## Slc2a5 (Solute carrier family 2, facilitated glucose transporter member 5) in Rattus norvegicus [P43427]

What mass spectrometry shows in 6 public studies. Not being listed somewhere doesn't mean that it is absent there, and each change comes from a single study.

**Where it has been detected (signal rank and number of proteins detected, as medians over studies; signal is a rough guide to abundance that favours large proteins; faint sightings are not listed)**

  urine | no. 210 of 1900 (1 study)
  kidney | no. 3200 of 7600 (2 studies, 1800 to 4500)
  kidney tubules | no. 3200 of 5900 (1 study)
  frontal cortex | no. 4600 of 6700 (1 study)

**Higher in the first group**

  NHE6 knockout vs wild type, in hippocampus of young (1.5-month-old) male rats: 1.5× (n=7)

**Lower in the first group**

  3 days of differentiation vs undifferentiated myoblasts, in membrane-enriched fraction of rat L6 myoblast cell line differentiated into myotubes: 2.1× (n=3)
  7-day myotubes vs undifferentiated myoblasts, in membrane-enriched fraction of rat L6 myoblast cell line differentiated into myotubes: 3× (n=3)